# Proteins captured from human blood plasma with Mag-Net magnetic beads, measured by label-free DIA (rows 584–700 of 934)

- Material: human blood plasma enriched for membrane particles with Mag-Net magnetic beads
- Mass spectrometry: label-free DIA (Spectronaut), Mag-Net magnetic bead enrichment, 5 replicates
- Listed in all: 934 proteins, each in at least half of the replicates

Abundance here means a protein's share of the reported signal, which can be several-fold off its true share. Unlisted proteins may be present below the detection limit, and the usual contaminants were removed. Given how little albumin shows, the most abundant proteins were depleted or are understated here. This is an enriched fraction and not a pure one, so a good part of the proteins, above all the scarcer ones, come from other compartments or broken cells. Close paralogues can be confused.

rank	gene	protein name	share (ppm)
584	RAB6B	Ras-related protein Rab-6B	12
585	NELL2	Protein kinase C-binding protein NELL2	12
586	H2BC12/H2BC11/H2BC17/…	Histone H2B type 1-K	12
587	PDCD10	Programmed cell death protein 10	11
588	L1CAM	Neural cell adhesion molecule L1	11
589	ATP5F1A	ATP synthase F(1) complex subunit alpha, mitochondrial	11
590	MYLK	Myosin light chain kinase, smooth muscle	11
591	TGOLN2	Trans-Golgi network integral membrane protein 2	11
592	LTBP2	Latent-transforming growth factor beta-binding protein 2	11
593	GMFG	Glia maturation factor gamma	11
594	PCMT1	Protein-L-isoaspartate(D-aspartate) O-methyltransferase	11
595	ST13/ST13P5	Hsc70-interacting protein	11
596	LYN	Tyrosine-protein kinase Lyn	11
597	TPT1	Translationally-controlled tumor protein	11
598	THBS2	Thrombospondin-2	11
599	SEZ6L2	Seizure 6-like protein 2	11
600	TG	Thyroglobulin	11
601	XYLT2	Xylosyltransferase 2	11
602	EEF1A1/EEF1A1P5	Elongation factor 1-alpha 1	11
603	PSAP	Prosaposin	11
604	DSC2	Desmocollin-2	10
605	ADH1B	All-trans-retinol dehydrogenase [NAD(+)] ADH1B	10
606	CCT2	T-complex protein 1 subunit beta	10
607	TUBB2A/TUBB2B	Tubulin beta-2A chain	10
608	PARK7	Parkinson disease protein 7	10
609	GNA13	Guanine nucleotide-binding protein subunit alpha-13	10
610	PCDH1	Protocadherin-1	10
611	TPM1	Tropomyosin alpha-1 chain	10
612	ENDOD1	Endonuclease domain-containing 1 protein	10
613	NID2	Nidogen-2	10
614	OSTF1	Osteoclast-stimulating factor 1	10
615	NIF3L1	NIF3-like protein 1	10
616	SERPINA6	Corticosteroid-binding globulin	10
617	F13B	Coagulation factor XIII B chain	10
618	TTYH3	Protein tweety homolog 3	10
619	WASF2	Actin-binding protein WASF2	10
620	IGKV1-17	Immunoglobulin kappa variable 1-17	10
621	KIT	Mast/stem cell growth factor receptor Kit	9.9
622	PIP4K2A	Phosphatidylinositol 5-phosphate 4-kinase type-2 alpha	9.9
623	F11	Coagulation factor XI	9.9
624	GNAZ	Guanine nucleotide-binding protein G(z) subunit alpha	9.8
625	COTL1	Coactosin-like protein	9.8
626	NRGN	Neurogranin	9.8
627	NCAN	Neurocan core protein	9.8
628	SLC44A1	Choline transporter-like protein 1	9.8
629	LCP1	Plastin-2	9.7
630	BGN	Biglycan	9.7
631	ILF2	Interleukin enhancer-binding factor 2	9.6
632	NCKAP1	Nck-associated protein 1	9.5
633	SOD2	Superoxide dismutase [Mn], mitochondrial	9.5
634	LCP2	Lymphocyte cytosolic protein 2	9.4
635	FETUB	Fetuin-B	9.4
636	CSRP1	Cysteine and glycine-rich protein 1	9.3
637	PGM1	Phosphoglucomutase-1	9.3
638	FBLN7	Fibulin-7	9.3
639	IGHV2-26	Immunoglobulin heavy variable 2-26	9.3
640	SLC44A2	Choline transporter-like protein 2	9.1
641	SKAP2	Src kinase-associated phosphoprotein 2	9.1
642	STK24	Serine/threonine-protein kinase 24	9.1
643	FCN1	Ficolin-1	9.1
644	KPNB1	Importin subunit beta-1	9
645	RASA3	Ras GTPase-activating protein 3	8.9
646	B3GNT8	UDP-GlcNAc:betaGal beta-1,3-N-acetylglucosaminyltransferase 8	8.9
647	RAB5C	Ras-related protein Rab-5C	8.9
648	HSPD1	60 kDa heat shock protein, mitochondrial	8.8
649	VASN	Vasorin	8.8
650	ALCAM	CD166 antigen	8.8
651	GPX1	Glutathione peroxidase 1	8.6
652	ACTN4	Alpha-actinin-4	8.6
653	PPIB	Peptidyl-prolyl cis-trans isomerase B	8.6
654	GET3	ATPase GET3	8.5
655	PRKAR1A	cAMP-dependent protein kinase type I-alpha regulatory subunit	8.4
656	KALRN	Kalirin	8.4
657	MXRA5	Matrix-remodeling-associated protein 5	8.4
658	GDI2	Rab GDP dissociation inhibitor beta	8.4
659	DPP4	Dipeptidyl peptidase 4	8.3
660	MAN2A2	Alpha-mannosidase 2x	8.3
661	ICAM3	Intercellular adhesion molecule 3	8.3
662	ICAM2	Intercellular adhesion molecule 2	8.3
663	UBE2O	(E3-independent) E2 ubiquitin-conjugating enzyme	8.2
664	PRDX2	Peroxiredoxin-2	8.1
665	COL6A1	Collagen alpha-1(VI) chain	8.1
666	H2AC4/H2AC11/H2AX/…	Histone H2A type 1-B/E	8.1
667	IGKV2-30	Immunoglobulin kappa variable 2-30	8
668	RAB8B	Ras-related protein Rab-8B	8
669	EEF1G	Elongation factor 1-gamma	7.9
670	PACSIN2	Protein kinase C and casein kinase substrate in neurons protein 2	7.9
671	SYTL4	Synaptotagmin-like protein 4	7.8
672	LRP1B	Low-density lipoprotein receptor-related protein 1B	7.8
673	IGKV1-39/IGKV1D-39	Immunoglobulin kappa variable 1-39	7.8
674	PCOLCE	Procollagen C-endopeptidase enhancer 1	7.8
675	CCT8	T-complex protein 1 subunit theta	7.8
676	MTPN	Myotrophin	7.8
677	DMTN	Dematin	7.7
678	CA1	Carbonic anhydrase 1	7.7
679	PDCD6IP	Programmed cell death 6-interacting protein	7.7
680	TBXAS1	Thromboxane-A synthase	7.6
681	RAD23A	UV excision repair protein RAD23 homolog A	7.6
682	LRG1	Leucine-rich alpha-2-glycoprotein	7.6
683	BRK1	Protein BRICK1	7.6
684	CHST15	Carbohydrate sulfotransferase 15	7.6
685	TAOK3	Serine/threonine-protein kinase TAO3	7.6
686	GRB2	Growth factor receptor-bound protein 2	7.5
687	DMKN	Dermokine	7.5
688	FSTL1	Follistatin-related protein 1	7.5
689	ATP2A3	Sarcoplasmic/endoplasmic reticulum calcium ATPase 3	7.5
690	SPTB	Spectrin beta chain, erythrocytic	7.5
691	SLC2A1	Solute carrier family 2, facilitated glucose transporter member 1	7.5
692	S100A11	Protein S100-A11	7.4
693	KRTDAP	Keratinocyte differentiation-associated protein	7.4
694	PFKP	ATP-dependent 6-phosphofructokinase, platelet type	7.2
695	RASGRP2	RAS guanyl-releasing protein 2	7.2
696	EGF	Pro-epidermal growth factor	7.2
697	ARHGAP45	Rho GTPase-activating protein 45	7.2
698	SLC25A3	Solute carrier family 25 member 3	7.2
699	IGFBP6	Insulin-like growth factor-binding protein 6	7.1
700	IQGAP2	Ras GTPase-activating-like protein IQGAP2	7.1